== Mus musculus Pdf (Peptide deformylase, mitochondrial) [S4R2K0] ==

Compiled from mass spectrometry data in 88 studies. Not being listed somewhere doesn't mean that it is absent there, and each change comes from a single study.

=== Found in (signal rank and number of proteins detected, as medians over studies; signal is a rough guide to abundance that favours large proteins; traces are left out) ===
primary neurons; #2300 of 9200 (1 study)
gonadal white adipocytes; #2200 of 7600 (1 study)
cardiomyocytes; #1900 of 5800 (2 studies, 1100 to 2700)
left ventricle; #2000 of 4900 (4 studies, 1200 to 2900)
right ventricle; #2000 of 4900 (3 studies, 1300 to 2700)
small intestine epithelium; #2100 of 4900 (1 study)
heart; #2000 of 4400 (16 studies, middle half 1800 to 2700)
CGR8 cells; #2500 of 6000 (1 study)
KP-1 cells; #2200 of 3600 (1 study)
left atrium; #2800 of 5300 (2 studies, 2300 to 3200)
hepatoma cells; #3600 of 8600 (1 study)
KPK cells; #2400 of 3700 (1 study)
glomerulus; #3500 of 7400 (2 studies, 3200 to 3800)
right atrium; #3100 of 5500 (2 studies, 2500 to 3600)
hepatocytes; #3500 of 7100 (2 studies, 2500 to 4500)
C2C12 myotubes; #3300 of 5300 (2 studies, 2400 to 4100)
embryonic fibroblasts; #3700 of 6600 (2 studies, 3300 to 4100)
proximal colon; #3600 of 5900 (1 study)
fibroblasts; #4200 of 7900 (1 study)
colon; #4600 of 8800 (3 studies, 4500 to 6200)
kidney tubules; #3800 of 6100 (2 studies, 3700 to 3800)
Th17 cells; #3800 of 6000 (1 study)
liver; #3900 of 6400 (13 studies, middle half 3500 to 4400)
distal colon; #3800 of 6000 (1 study)
subcutaneous adipose tissue; #4600 of 8700 (1 study)
brown adipose tissue; #4100 of 7000 (2 studies, 3800 to 4300)
kidney; #4000 of 6800 (5 studies, 3700 to 7200)
ileum; #3900 of 6100 (1 study)
visceral adipose tissue; #4600 of 8700 (1 study)
BV-2 cells; #4200 of 7100 (2 studies, 3800 to 4700)
ML-1 cells; #4200 of 7000 (1 study)
intestinal epithelial cells; #4400 of 7300 (1 study)
NIH-3T3 cells; #4300 of 6800 (1 study)
IMG microglial cells; #4700 of 7700 (2 studies, 4400 to 5000)
ovary; #4100 of 5900 (1 study)
splenic red pulp macrophages; #4300 of 6400 (1 study)
adipose tissue; #4400 of 6500 (1 study)
B cells; #4900 of 7500 (1 study)
CD8+ T cells; #5000 of 7700 (3 studies, 4600 to 5000)
Hepa 1-6 cells; #5000 of 7800 (1 study)
stomach; #5000 of 7700 (1 study)
thoracic aorta; #5100 of 7900 (1 study)
kidney glomerulus; #5400 of 8800 (1 study)
MIN6 cells; #5300 of 8300 (1 study)
activated B cells; #5200 of 7800 (2 studies, 4800 to 5600)
hippocampus; #5700 of 8400 (1 study)
blood progenitor cells; #5700 of 8300 (1 study)

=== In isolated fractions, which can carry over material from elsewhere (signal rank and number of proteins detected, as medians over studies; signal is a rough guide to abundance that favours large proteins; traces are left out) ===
bone marrow, membranes; #1100 of 8900 (1 study)

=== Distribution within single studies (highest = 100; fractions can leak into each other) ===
fractions of 4T1 cells: motile vesicles 100, blebbisomes 40, 2800 g pellet 10, large extracellular vesicles 3, down to small extracellular vesicles 3

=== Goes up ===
activated vs naive, in primary B cells from mouse lymph nodes: 4.6× (n=3)
LPS and IL-4 (24 h) vs naive, in CD19+ B cells sorted from lymph nodes of adult C57BL/6 mice: 1.9× (n=3)
anti-CD40 + IL-4 (40 h) vs naive, in B cells purified from lymph nodes of adult C57BL/6 mice: 2.3× (n=3)
anti-IgM (40 h) vs naive, in B cells purified from lymph nodes of adult C57BL/6 mice: 3.5× (n=3)
anti-IgM + anti-CD40 (40 h) vs naive, in B cells purified from lymph nodes of adult C57BL/6 mice: 4.3× (n=3)
anti-IgM + anti-CD40 + IL-4 (40 h) vs naive, in B cells purified from lymph nodes of adult C57BL/6 mice: 3.3× (n=3)
anti-IgM + IL-4 (40 h) vs naive, in B cells purified from lymph nodes of adult C57BL/6 mice: 2.8× (n=3)
GATA-2 -77 enhancer mutant vs wild type, in FACS-sorted blood progenitor cells from mice: 1.6× (n=3)
CD3/CD28 activation for 24 h vs non-stimulated, empty vector, in primary CD4+ T cells from mice transduced with an empty vector: 2.1× (n=4)
CD3/CD28 activation for 48 h vs non-stimulated, empty vector, in primary CD4+ T cells from mice transduced with an empty vector: 2.3× (n=4)
4 weeks vs 1 week of age, in kidney of C57BL/6J mice: 1.6× (n=10)
bleomycin (21 days) vs PBS, in wild type, in lung of adult C57BL/6J mice: 1.3× (n=3)
Ndufs4 knockout vs non-targeting control, in allograft tumors of mouse melanoma cells grown in C57BL/6 mice: 1.9× (n=4)
cold (5 °C) vs thermoneutral (30 °C), 3 weeks, in subcutaneous white adipose tissue of male C57BL/6J mice: 1.7× (n=5)

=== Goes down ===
Eif4a1 knockout vs wild type, in splenic B cells from Cd23-cre mice activated for 24 h on CD40L-expressing feeder cells with IL-4: 2.4× (n=3)
MYCi361 vs untreated, both activated, in primary B cells from mouse lymph nodes: 2.4× (n=3)
PD184352 (2 uM) vs no inhibitor, both GP33-stimulated for 24 h, in CD8 T cells sorted from lymph nodes of P14 TCR-transgenic mice after in vitro peptide stimulation: 2.2× (n=3)
C. rodentium-attached vs non-attached cells, wild-type infection at 6 dpi, in EpCAM+ colonic epithelial cells sorted from distal colon of C57BL/6 mice: 1.4× (n=3)
Usp30 knockout vs wild type, IL-2 maintained, in in vitro activated cytotoxic T lymphocytes from mouse, maintained in IL-2: quantified only in WT IL-2 (n=4)
heterozygous Chchd10 mutant knock-in vs wild type, in heart tissue of mice: 1.6× (n=4)
Rbm20 P635L knock-in vs wild type, in NP-40 soluble fraction of left ventricles of 14-17 week old mice: 1.3× (n=6)
Rbm20 R636Q knock-in vs wild type, in NP-40 soluble fraction of left ventricles of 14-17 week old mice: 1.5× (n=6)
Adh5 knockout vs wild type, both bleomycin-treated, in lung of adult C57BL/6J mice: 1.3× (n=3)

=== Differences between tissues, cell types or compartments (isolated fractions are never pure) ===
MoVes vs small EVs, in extracellular vesicles from mouse 4T1 breast cancer cells: 41× higher (n=3)
MoVes vs large EVs, in extracellular vesicles from mouse 4T1 breast cancer cells: 26× higher (n=3)
right atrium vs right ventricle, in heart tissue of mice: 1.9× lower (n=3)